== Plin2, Perilipin-2, Mus musculus [P43883] ==

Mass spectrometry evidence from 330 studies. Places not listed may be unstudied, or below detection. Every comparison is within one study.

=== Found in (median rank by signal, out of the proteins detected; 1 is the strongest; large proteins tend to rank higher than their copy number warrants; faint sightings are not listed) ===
  hepatocytes	no. 410 of 6600 (3 studies, 250 to 1100)
  gonadal white adipocytes	no. 470 of 7600 (1 study)
  nucleus pulposus	no. 400 of 4300 (1 study)
  aortic arch	no. 340 of 1700 (1 study)
  liver sinusoidal endothelial cells	no. 750 of 6500 (1 study)
  hepatoma cells	no. 990 of 8600 (1 study)
  ear dermis	no. 510 of 2000 (1 study)
  lung tumor	no. 860 of 5500 (1 study)
  primary hepatocytes	no. 890 of 4900 (2 studies, 860 to 920)
  synovial fluid cells	no. 720 of 3100 (1 study)
  monocytic MDSCs	no. 570 of 1900 (1 study)
  heart infarct border zone	no. 710 of 2900 (1 study)
  heart left ventricle	no. 920 of 4600 (4 studies, 550 to 1100)
  MH22a cells	no. 1100 of 6300 (1 study)
  B16 cells	no. 1100 of 5600 (1 study)
  liver	no. 1000 of 4800 (90 studies, middle half 720 to 1500)
  γδT17 cells	no. 1200 of 6100 (1 study)
  N9 microglia	no. 1200 of 6300 (1 study)
  ovary	no. 1300 of 6900 (2 studies, 1100 to 1500)
  adipose tissue	no. 1300 of 6500 (1 study)
  right ventricle	no. 1100 of 4900 (3 studies, 1100 to 1300)
  muscle stem cells	no. 1300 of 6900 (1 study)
  small cell lung cancer cells	no. 1200 of 5700 (1 study)
  epididymal white adipose tissue	no. 1100 of 4800 (3 studies, 830 to 1600)
  left ventricle	no. 1200 of 4800 (5 studies, 880 to 1500)
  bone marrow-derived macrophages	no. 1400 of 6200 (8 studies, middle half 1000 to 2100)
  oocytes and preimplantation embryos	no. 920 of 2600 (1 study)
  Hoxb8-derived macrophages	no. 1300 of 5100 (2 studies, 1300 to 1400)
  cardiomyocytes	no. 1500 of 5800 (2 studies, 1200 to 1800)
  skin	no. 1500 of 5400 (2 studies, 580 to 2400)
  LLC cells	no. 1500 of 5500 (1 study)
  kidney medullary cells	no. 1300 of 4200 (1 study)
  primary myoblasts	no. 1700 of 6000 (1 study)
  diaphragm	no. 1700 of 6100 (1 study)
  heart	no. 1400 of 4100 (23 studies, middle half 1200 to 1500)
  kidney cortex	no. 910 of 1700 (1 study)
  reprogrammed hepatocytes	no. 1400 of 3800 (1 study)
  NIH-3T3 cells	no. 1800 of 5800 (4 studies, 1400 to 3600)
  paw skin	no. 2100 of 6900 (2 studies, 1300 to 2800)
  kidney abscess (Mus musculus with Staphylococcus aureus)	no. 1100 of 2100 (1 study)
  visceral adipose tissue	no. 2000 of 6300 (2 studies, 1700 to 2400)
  lung neutrophils	no. 1600 of 4000 (2 studies, 1200 to 2100)
  spinal cord macrophages	no. 2400 of 8400 (1 study)
  skin fibroblasts	no. 2000 of 5400 (1 study)
  KP-1 cells	no. 1600 of 3600 (1 study)
  cultured microglia	no. 2300 of 7000 (1 study)
  KPK cells	no. 1700 of 3700 (1 study)
  subcutaneous adipose tissue	no. 2200 of 6200 (2 studies)
  alveolar macrophages	no. 1800 of 4000 (1 study)
  cortical astrocytes	no. 2300 of 6500 (1 study)
  fibroblasts	no. 2300 of 6400 (2 studies, 1500 to 3100)
  AML12 cells	no. 1900 of 4100 (3 studies, 870 to 2200)
  LM3 cells	no. 2200 of 5800 (1 study)
  left atrium	no. 2200 of 5300 (2 studies, 1800 to 2500)
  BMA3.1A7 cells	no. 2200 of 5500 (1 study)
  lung tumor-derived cells	no. 1400 of 2000 (1 study)
  brown adipose tissue	no. 2400 of 6100 (3 studies, 310 to 2700)
  blastocyst	no. 2200 of 5100 (2 studies, 1400 to 2900)
  blood basophils	no. 1900 of 3700 (1 study)
  embryonic fibroblasts	no. 2500 of 6400 (19 studies, middle half 2200 to 3500)
  C2C12 cells	no. 2500 of 6100 (2 studies)
  lung adenocarcinoma cells	no. 2400 of 5500 (1 study)
  C2C12 myotubes	no. 2400 of 5400 (2 studies, 1300 to 3500)
  skeletal muscle	no. 2700 of 6500 (3 studies, 2300 to 3200)
  liver-recruited macrophages	no. 2200 of 4600 (1 study)
  B16-F10 cells	no. 2800 of 7400 (1 study)
  iKras PDAC cells	no. 2400 of 5100 (1 study)
  right atrium	no. 2500 of 5500 (2 studies, 1700 to 3200)
  macrophages	no. 2600 of 5500 (2 studies, 1200 to 3800)
  Neuro-2a cells	no. 2400 of 4700 (2 studies, 1200 to 3600)
  IMG microglial cells	no. 3100 of 7700 (2 studies, 2700 to 3500)
  3T3-L1 adipocytes	no. 1900 of 3000 (1 study)
  quadriceps muscle	no. 2300 of 4000 (1 study)
  cancer-associated fibroblasts	no. 2700 of 5500 (1 study)
  CLU177 cells	no. 2300 of 4100 (1 study)
  embryonic stem cells	no. 3000 of 6800 (6 studies, 2300 to 4600)
  lung fibroblasts	no. 3100 of 7100 (1 study)
  NSC-34 cells	no. 2900 of 6300 (1 study)
  pericytes	no. 2600 of 5000 (1 study)
  pancreatic cancer cells	no. 3200 of 7100 (1 study)
  cytotoxic T cells	no. 3100 of 6800 (3 studies, 2400 to 3200)
  Pfa1 cells	no. 2400 of 4100 (1 study)
  tenocytes	no. 3000 of 6200 (1 study)
  immortalized bone marrow-derived macrophages	no. 2300 of 3500 (3 studies, 1300 to 3600)
  Hoxb8-derived neutrophils	no. 2400 of 3900 (1 study)
  neuroblastoma tumor	no. 3500 of 8200 (2 studies)
  granulosa cells	no. 2200 of 3200 (1 study)
  spinal cord stem cell cultures	no. 2800 of 4900 (1 study)
  embryo	no. 3000 of 5700 (1 study)
  ML-1 cells	no. 3300 of 7000 (1 study)
  lung	no. 3300 of 6800 (10 studies, middle half 2600 to 3500)
  testis	no. 3700 of 8400 (3 studies, 3500 to 4500)
  Th17 cells	no. 3200 of 6000 (1 study)
  RAW264.7 cells	no. 2800 of 4500 (2 studies, 1500 to 4000)
  head	no. 3200 of 5800 (1 study)
  CD8+ T cells	no. 3700 of 7700 (3 studies, 2900 to 4500)
  MEF cells	no. 3000 of 5100 (1 study)
  spinal cord	no. 3500 of 6900 (1 study)
  colon epithelial cells	no. 3300 of 6200 (2 studies, 1300 to 5400)
  retinal progenitor cells	no. 2900 of 4700 (1 study)
  immortalized macrophages	no. 3100 of 4900 (1 study)
  MutuDC cells	no. 3600 of 6400 (1 study)
  kidney	no. 3600 of 6700 (7 studies, 550 to 5200)
  embryo head	no. 3900 of 7400 (1 study)
  podocytes	no. 3900 of 7400 (1 study)
  gonadal adipose tissue	no. 3700 of 6400 (1 study)
  Hepa 1-6 cells	no. 4100 of 7800 (1 study)
  subcutaneous white adipose tissue	no. 3700 of 5900 (2 studies, 3600 to 3800)
  Ba/F3 cells	no. 3400 of 4900 (1 study)
  spleen	no. 4600 of 8800 (2 studies, 4100 to 5100)
  cerebral cortex	no. 4100 of 6800 (1 study)
  brain	no. 5200 of 11000 (1 study)
  somites	no. 4600 of 7500 (1 study)
  CGR8 cells	no. 4100 of 6000 (1 study)
  lymph node T cells	no. 4400 of 7000 (1 study)
  peritoneal macrophages	no. 4400 of 6800 (1 study)
  MIN6 cells	no. 5000 of 8300 (1 study)
  anterior presomitic mesoderm	no. 4800 of 7500 (1 study)
  hematopoietic progenitor cells	no. 4500 of 6600 (1 study)
  posterior presomitic mesoderm	no. 5200 of 7800 (1 study)

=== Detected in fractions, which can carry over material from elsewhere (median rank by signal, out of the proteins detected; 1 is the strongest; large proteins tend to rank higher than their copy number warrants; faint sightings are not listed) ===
  primary hepatocytes, insoluble fraction	no. 190 of 2200 (1 study)
  liver, post-nuclear supernatant	no. 360 of 3800 (1 study)
  liver, membranes	no. 370 of 3500 (1 study)
  bone marrow, membranes	no. 690 of 8900 (1 study)
  small intestinal epithelial cells, membranes	no. 730 of 6400 (1 study)
  heart, membranes	no. 640 of 4900 (1 study)
  heart left ventricle, soluble fraction	no. 670 of 3800 (1 study)
  heart, decellularized extracellular matrix	no. 570 of 2600 (1 study)
  gonadal white adipocytes, culture medium	no. 1100 of 6900 (1 study)
  liver, cytoplasm	no. 1100 of 6600 (1 study)
  liver, extracellular matrix	no. 800 of 2800 (1 study)
  mesothelial cells, membranes	no. 1500 of 6000 (1 study)
  liver, nuclear extract	no. 1700 of 6500 (1 study)
  bone marrow, cytoplasm	no. 2000 of 7300 (1 study)

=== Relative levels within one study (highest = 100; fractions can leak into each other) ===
  left ventricle 100, right ventricle 91, left atrium 20, right atrium 10
  liver 100, kidney 11, brain 7
  cultured microglia 100, BV-2 cells 9
  liver 100, kidney 17, brain 13
  liver 100, lung 62, subcutaneous white adipose tissue 49, gonadal adipose tissue 47, down to spleen 33
  paw skin 100, dorsal root ganglion 11
  fractions of 4T1 cells: 2800 g pellet 100, small extracellular vesicles 47, blebbisomes 47, large extracellular vesicles 39

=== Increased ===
  high-fat diet vs regular chow diet, 6 months [aorta of Ldlr-deficient mice]: quantified only in HFD 6 months (n=4)
  TLR9 ligand added vs none, in wild-type B cells stimulated with anti-IgM and anti-CD40 [splenic CD23+ B cells from mice, purified and stimulated in vitro]: 2.2× (n=4)
  TLR9 ligand added vs none, in Rock1 knockout B cells stimulated with anti-IgM and anti-CD40 [splenic CD23+ B cells from mice, purified and stimulated in vitro]: 2.4× (n=4)
  quizartinib (24 h) vs untreated [mouse Ba/F3 cells expressing FLT3-ITD with the insertion in the juxtamembrane domain]: 2.8× (n=4)
  quizartinib (24 h) vs untreated [mouse Ba/F3 cells expressing FLT3-ITD with the insertion in the tyrosine kinase domain]: 2.6× (n=4)
  blastocyst vs full-grown oocyte [blastocysts from C57BL/6J female x PWK/PhJ male mice, cultured in vitro from 8-cell embryos vs full-grown oocytes of C57BL/6J female mice]: quantified only in Blastocyst (n=2)
  Compound 27 Elovl1 inhibitor (7 days) vs vehicle [membrane fraction of bone marrow cells from INR leukemic mice co-cultured with bone marrow endothelial cells]: 1.5× (n=3)
  cold (6 °C) for 3 days vs thermoneutrality (30 °C) [crude mitochondrial fraction from brown adipose tissue of adult mice]: quantified only in cold 3 d (n=3)
  cold (6 °C) for 7 days vs thermoneutrality (30 °C) [crude mitochondrial fraction from brown adipose tissue of adult mice]: quantified only in cold 7 d (n=3)
  germline Ucp1 knockout vs wild type [brown adipose tissue of adult mice]: 1.7× (n=8)
  high-fat diet vs normal chow diet [interscapular brown adipose tissue of mice]: 2.1× (n=4)
  Zbed6 knockout vs wild type [C2C12 mouse myoblast cells]: 1.9×
  Acly shRNA knockdown vs control [mouse C3H10T1/2 cells]: 5.8× (n=3)
  FOXK1 overexpression vs empty vector, non-stimulated [primary CD4+ T cells from mice transduced with a Foxk1 vector vs primary CD4+ T cells from mice transduced with an empty vector]: 2.4× (n=4)
  FOXK1 overexpression vs empty vector, both activated with CD3/CD28 for 24 h [primary CD4+ T cells from mice transduced with a Foxk1 vector vs primary CD4+ T cells from mice transduced with an empty vector]: 1.7× (n=4)
  FOXK1 overexpression vs empty vector, both activated with CD3/CD28 for 48 h [primary CD4+ T cells from mice transduced with a Foxk1 vector vs primary CD4+ T cells from mice transduced with an empty vector]: 1.8× (n=4)
  CD3/CD28 stimulation for 48 h vs not stimulated, Foxk1 knockout [CD8+ T cells from wild-type mice]: quantified only in KO 48 h (n=4)
  C. rodentium-attached vs non-attached cells, wild-type infection at 6 dpi [EpCAM+ colonic epithelial cells sorted from distal colon of C57BL/6 mice]: 2× (n=3)
  Usp30 knockout vs wild type, IL-2 maintained [in vitro activated cytotoxic T lymphocytes from mouse, maintained in IL-2]: 2.5× (n=4)
  Usp30 knockout vs wild type, both restimulated with anti-CD3 for 4.5 h [in vitro activated cytotoxic T lymphocytes from mouse, maintained in IL-2]: 2.8× (n=4)
  Usp30 knockout vs wild type, both restimulated with anti-CD3 for 4.5 h plus cycloheximide [in vitro activated cytotoxic T lymphocytes from mouse, maintained in IL-2]: 3.1× (n=4)
  Lonp1 siRNA knockdown (48 h) vs non-targeting siRNA [immortalized mouse embryonic fibroblasts]: quantified only in LONP1 KD (n=3)
  6 h of epiblast-like cell induction vs untreated [mouse embryonic stem cells (E14TG2a) differentiated towards epiblast-like cells]: 4× (n=4)
  24 h of epiblast-like cell induction vs untreated [mouse embryonic stem cells (E14TG2a) differentiated towards epiblast-like cells]: 3× (n=4)
  72 h of epiblast-like cell induction vs untreated [mouse embryonic stem cells (E14TG2a) differentiated towards epiblast-like cells]: 3.4× (n=4)
  serum/LIF steady state vs 2iL ground state [mouse E14Tg2a embryonic stem cells]: 1.8× (n=3)
  2iL to serum/LIF for 1 day vs 2iL [mouse E14Tg2a embryonic stem cells]: 5.1× (n=3)
  2iL to serum/LIF for 7 days vs 2iL [mouse E14Tg2a embryonic stem cells]: 3× (n=3)
  8 weeks high-fat diet vs 8 weeks regular chow [epididymal visceral white adipose tissue of mice]: 3.1× (n=5)
  4 weeks high-fat diet then 4 weeks chow vs 8 weeks regular chow [epididymal visceral white adipose tissue of mice]: 1.7× (n=5)
  Elp3 knockout vs control, both DMSO [mouse EPP2 pancreatic cancer cells with doxycycline-induced Cas9]: 1.5× (n=5)
  Ctu1 knockout vs control, both with 50 nM rapamycin [mouse EPP2 pancreatic cancer cells with doxycycline-induced Cas9]: 1.9× (n=5)
  Elp3 knockout vs control, both with 50 nM rapamycin [mouse EPP2 pancreatic cancer cells with doxycycline-induced Cas9]: 2.1× (n=5)
  120 h vs 0 h [mouse embryonic stem cell-derived gastruloids]: 2× (n=3)
  10 µM remdesivir vs infected DMSO control [mouse H2.35 liver epithelial cells]: 4.6× (n=3)
  hypoxia (10% O2) 48 h vs normoxia [mouse HL-1 cardiomyocyte cells]: 2.6× (n=3)
  LPS (24 h) vs untreated, in Kdm5b knockout cells [immortalized adult-derived mouse microglial (IMG) cells]: 1.9× (n=3)
  Mycobacterium tuberculosis infection (MOI 5, 24 h) vs uninfected [J774.2 mouse macrophage cells]: 4.8× (n=3)
  sepsis-associated acute kidney injury vs sepsis without kidney injury, both 24 h after LPS [kidney of adult male C57BL/6 mice]: 20× (n=6)
  ischemia-reperfusion injury vs sham, both on methionine-deprived diet [kidney of male mice]: 4.4× (n=3)
  polypharmacy vs control, young females [left ventricle of young adult female C57BL/6JArc mice]: 1.6× (n=5)
  DEN-induced tumor vs saline-treated liver [mitochondria isolated from liver of adult C3H/HeJ mice]: 1.7× (n=8)
  CDAHFD vs regular chow [liver of mice]: 16× (n=6)
  Cideb ASO vs control ASO, both on CDAHFD [liver of mice fed a choline-deficient, L-amino acid-defined, high-fat diet]: 1.8× (n=6)
  high-fat diet vs normal chow, wild type [liver of mice]: 2.3× (n=5)
  NRF1 knockout vs control [liver of adult C57BL/6 mice]: 3.9× (n=12)
  high-fat diet steatosis vs control diet [extracellular vesicles secreted from mouse liver]: 3.1× (n=10)
  high-fat diet vs normal chow diet [liver of adult male C57BL/6J mice]: 2.9× (n=2)
  hepatocyte GR knockout vs GFP control, fed at zeitgeber time 18 [liver of adult Nr3c1 fl/fl mice]: 1.7× (n=6)
  high-fat diet with ethanol in drinking water vs untreated [peptidisc membrane protein library from liver of mice]: 5× (n=3)
  high-fat diet vs regular chow diet, 6 months [liver of Ldlr-deficient mice]: 3.2× (n=6)
  liver-specific Lonp1 knockout vs wild type [liver of mice]: 2.1× (n=3)
  hepatocyte-specific Atg7 knockout vs control [cytoplasmic fraction of livers from 3-month-old C57BL/6 mice]: 2.7×
  with gut microbiota vs germ-free, both fed echium oil diet [liver of mice]: 1.7× (n=5)
  with gut microbiota vs germ-free, both fed high oleic safflower oil diet [liver of mice]: 1.8× (n=5)
  with gut microbiota vs germ-free, both fed palm oil diet [liver of mice]: 2× (n=5)
  30 °C vs 22 °C housing, both on fast food-mimicking diet for 16 weeks [liver of adult male mice]: 2× (n=7)
  high-fat diet vs low-fat diet [liver of mice]: 3.2× (n=5)
  high-fat diet vs normal chow diet [liver of mice]: 3.8× (n=8)
  450 mOsm/l medium vs 350 mOsm/l control, both at 37 °C [quiescent primary lung fibroblasts from mice, grown to confluence in culture]: 1.7× (n=2)
  32 °C vs 37 °C, both in 350 mOsm/l medium [quiescent primary lung fibroblasts from mice, grown to confluence in culture]: 1.3× (n=2)
  low arginine vs normal arginine medium, both with DMSO [mouse MBEC4 brain microvascular endothelial cells]: 5.1× (n=3)
  low arginine vs normal arginine medium, both with GCN2iB [mouse MBEC4 brain microvascular endothelial cells]: 5.3× (n=3)
  osmotic stress (sucrose 450 mosm/L, 24 h) vs control medium, both mock transfected [mouse embryonic fibroblast (MEF) cells]: 1.6× (n=5)
  lean-mouse adipocyte EVs (SEC) vs vehicle [SILAC heavy-labelled mouse MIN6 insulinoma cells]: 1.8× (n=4)
  valinomycin with oleic acid vs valinomycin alone [mouse NIH-3T3 fibroblasts]: quantified only in Valinomycin + oleic acid (n=3)
  cycloheximide vs control [mouse NIH/3T3 fibroblasts]: 11× (n=4)
  postnatal day 15 vs day 10 [oocytes isolated from mouse ovaries]: quantified only in P15 (n=6)
  cerulein-induced acute pancreatitis vs sham [pancreas of mice]: 2.8× (n=6)
  siRNA knockdown vs negative control siRNA [cultured NG2-positive pericytes from mouse skin]: 1.7× (n=3)
  24 h 2D culture of primary hepatocytes vs whole liver [primary hepatocytes isolated from liver of adult male C57BL/6NTac mice and 2D-cultured vs liver of adult male C57BL/6NTac mice]: 2× (n=8)
  IFN-γ activation vs resting [phagosomes isolated from RAW264.7 mouse macrophages]: quantified only in IFN-γ (n=3)
  Psmb7 knockout vs ROSA control knockout, untreated [RAW264.7-Dox-Cas9 mouse macrophage cells with Cas9 induced by doxycycline]: 3× (n=3)
  Psmb7 knockout vs ROSA control knockout, both stimulated with LPS [RAW264.7-Dox-Cas9 mouse macrophage cells with Cas9 induced by doxycycline]: 2.4× (n=3)
  spared nerve injury vs sham surgery, 7 days after [sciatic nerve of 4-week-old female mice]: 3.7× (n=6)
  CAG-TFAM overexpression vs control [skeletal muscle of C57BL/6N mice]: 2.3× (n=4)
  cold (5 °C) vs thermoneutral (30 °C), 3 weeks [subcutaneous white adipose tissue of male C57BL/6J mice]: 7.1× (n=5)
  Mov10l1 conditional knockout vs littermate control [testes of adult mice]: 4.7× (n=5)
  5% protein vs 20% protein diet, both high-carbohydrate, wild type [white adipose tissue of mice]: 2.9× (n=4)

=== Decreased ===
  LPS (10 ng/ml, 24 h) vs untreated [bone marrow-derived macrophages differentiated in vitro with M-CSF from C57BL/6J mice]: 2.7× (n=4)
  ZNG1 mutant vs wild type, both with Beng50 [cultured mouse cells with mutant ZNG1 vs cultured mouse cells with wild-type ZNG1]: quantified only in WT Beng50 (n=4)
  oxaliplatin (50 uM, 48 h) vs vehicle [cultured dorsal root ganglion explants of adult wild-type mice]: 2.7× (n=4)
  oxaliplatin (25 uM, 48 h) vs vehicle [cultured dorsal root ganglion explants of adult wild-type mice]: 1.8× (n=4)
  XO vs XX wild type [female 1.8 XX mouse embryonic stem cells]: 1.5× (n=6)
  48 h vs 0 h [mouse embryonic stem cell-derived gastruloids]: quantified only in 0 h (n=3)
  72 h vs 0 h [mouse embryonic stem cell-derived gastruloids]: quantified only in 0 h (n=3)
  heterozygous Chchd10 mutant knock-in vs wild type [heart tissue of mice]: 1.9× (n=4)
  cardiac-specific Cox10 knockout vs wild type [heart of young mice]: 1.3× (n=5)
  AAV wild-type Rbm20 vs PBS, in wild-type mice [hearts of mice]: 2.2× (n=4)
  Rbm20-R636Q homozygous (DCM) vs wild type, both given PBS [hearts of mice]: 2.1× (n=4)
  Rbm20 P635L knock-in vs wild type [NP-40 soluble fraction of left ventricles of 14-17 week old mice]: 2.3× (n=6)
  Rbm20 R636Q knock-in vs wild type [NP-40 soluble fraction of left ventricles of 14-17 week old mice]: 2.2× (n=6)
  hypoxia (10% O2) 24 h vs normoxia [mouse HL-1 cardiomyocyte cells]: 2.9× (n=3)
  Kras G12D induction (doxycycline 24 h) vs uninduced [mouse iKras pancreatic ductal adenocarcinoma cells]: 2.1× (n=2)
  Foxn1 overexpression vs GFP control, both in normoxia [cultured mouse keratinocytes co-cultured with dermal fibroblasts]: 3.3×
  Foxn1 overexpression vs GFP control, both in hypoxia [cultured mouse keratinocytes co-cultured with dermal fibroblasts]: 3.6×
  Slc33a1 knockout with empty vector vs Slc33a1 cDNA add-back [Slc33a1 knockout KPK mouse lung cancer cells]: 1.9× (n=3)
  Fbxl4 knockout vs wild type [liver of 1-year-old mice]: 1.5× (n=3)
  NPLC0393 vs no NPLC0393, both with CCl4 [liver of male C57BL/6 mice]: 1.3× (n=3)
  4 weeks vs 1 week of age [liver of C57BL/6J mice]: 3× (n=10)
  hepatocyte Tsc1 knockout vs wild type [livers of adult female mice after 24 h fasting]: 1.3× (n=4)
  hepatocyte Tsc1 knockout with RagA GTP vs wild type [livers of adult female mice after 24 h fasting]: 4.3× (n=4)
  arachidonic acid-rich ARASCO oil diet vs standard HFFC diet, in Faah S268D knock-in mice [liver of adult mice fed a high-fat, high-fructose, high-cholesterol (HFFC) diet]: 1.7× (n=7)
  treadmill exercise training vs sedentary, both on a high-fat diet [liver of mice]: 2.3× (n=8)
  LPS (100 ng/ml, 24 h) vs untrained [macrophages differentiated in culture from mouse Hoxb8 progenitors with M-CSF]: 1.7× (n=4)
  TUT4/7 inhibitor 2266 vs DMSO vehicle [Meis1/Hoxa9-transformed mouse leukemic cells]: 2.8× (n=4)
  Ndufs4 knockout vs non-targeting control [allograft tumors of mouse melanoma cells grown in C57BL/6 mice]: 1.5× (n=4)
  4F mini-oocytes (day 21) vs in vivo fully grown oocytes [oocyte-like cells (mini-oocytes) induced in culture from mouse embryonic stem cells vs fully grown oocytes collected from ovaries of mice]: quantified only in In vivo oocytes (n=3)
  CpG vs mock [MutuDC dendritic cell line from mouse]: 2.8× (n=3)
  bafilomycin A1 vs mock [MutuDC dendritic cell line from mouse]: 5.1× (n=3)
  day 3 vs day 1 after plating, wild-type Erk1 [NIH3T3 mouse fibroblast stable clones expressing human Erk1]: 3.7× (n=3)
  day 3 vs day 1 after plating, Erk1 R84S [NIH3T3 mouse fibroblast stable clones expressing human Erk1]: 3× (n=3)
  day 3 vs day 1 after plating, Erk1 R84H [NIH3T3 mouse fibroblast stable clones expressing human Erk1]: 3.9× (n=3)
  Pkp2 conditional knockout vs control [right ventricle of mice]: 1.7× (n=5)
  chronic hypoxia vs standard chow diet (normoxia) [right ventricle of adult mice]: 2.1× (n=4)
  imiquimod with vehicle gel vs vehicle gel only [back skin of adult mice]: 2.5× (n=6)
  anti-IL-17RA antibody vs vehicle gel, both with imiquimod [back skin of adult mice]: 1.5× (n=6)

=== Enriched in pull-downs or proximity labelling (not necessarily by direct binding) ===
  ATG7(1) pull-down vs empty vector pull-down [anti-FLAG pull-downs from Atg7 knockout mouse embryonic fibroblasts]: 4.3× (n=3)

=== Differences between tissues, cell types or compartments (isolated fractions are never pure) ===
  kidney vs brain [Mus musculus]: 1.5× higher (n=2)
  kidney vs liver, ZT4 [Mus musculus nuclear extract]: 5.5× lower (n=3)
  kidney vs liver, ZT7 [Mus musculus nuclear extract]: 8.8× lower (n=3)
  kidney vs liver, ZT10 [Mus musculus nuclear extract]: 6.6× lower (n=3)
  abscess vs cortex, 4 days post infection [Mus musculus]: quantified only in Abscess 4 dpi (n=3)
  left atrium vs left ventricle [heart tissue of mice]: 5.1× lower (n=3)
  lobule layer 8 vs lobule layer 1 [hepatocytes sorted by CD73 and E-cadherin from mouse liver]: 4× lower (n=5)
  liver vs brain [Mus musculus]: 14× higher (n=2)
  liver vs brain [Mus musculus]: 7.4× higher (n=2)
  lung vs liver, ZT10 [Mus musculus nuclear extract]: 2.1× lower (n=3)
  right atrium vs right ventricle [heart tissue of mice]: 9.7× lower (n=3)

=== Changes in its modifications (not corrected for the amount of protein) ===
  K416 ubiquitination (K-ε-GG remnant) (P43883): high-fat diet vs low-fat diet [liver of mice]: 4× higher (n=5)
  Y33 phosphotyrosine (P43883): Fgfr2 lacking exon 18 vs full-length Fgfr2 [mouse NMuMG mammary epithelial cells stably expressing the indicated construct]: quantified only in Fgfr2-dE18 (n=3)
  Y40 phosphotyrosine (P43883): Fgfr2 lacking exon 18 vs full-length Fgfr2 [mouse NMuMG mammary epithelial cells stably expressing the indicated construct]: 1.7× higher (n=3)
  Y42 phosphotyrosine (P43883): Fgfr2 lacking exon 18 vs full-length Fgfr2 [mouse NMuMG mammary epithelial cells stably expressing the indicated construct]: 1.6× higher (n=3)